## fap1, FKBP12-associated protein 1 homolog, Schizosaccharomyces pombe

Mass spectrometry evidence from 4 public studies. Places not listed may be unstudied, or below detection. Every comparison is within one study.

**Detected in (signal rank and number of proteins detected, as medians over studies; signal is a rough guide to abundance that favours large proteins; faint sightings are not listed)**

• cultured cells; rank 1400 of 3000 (2 studies, 1200 to 1600)

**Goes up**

• culture medium of Schizosaccharomyces pombe cells grown in defined synthetic medium for 12 h | phosphate starvation for 12 h vs phosphate-replete medium | 4.7x (n=3)

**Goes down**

• Schizosaccharomyces pombe whole-cell lysates | phosphate-free medium for 8 h vs before starvation | 1.9x
• Schizosaccharomyces pombe whole-cell lysates | phosphate-free medium for 12 h vs before starvation | 2.6x
• Schizosaccharomyces pombe whole-cell lysates | phosphate-free medium for 24 h vs before starvation | 3.4x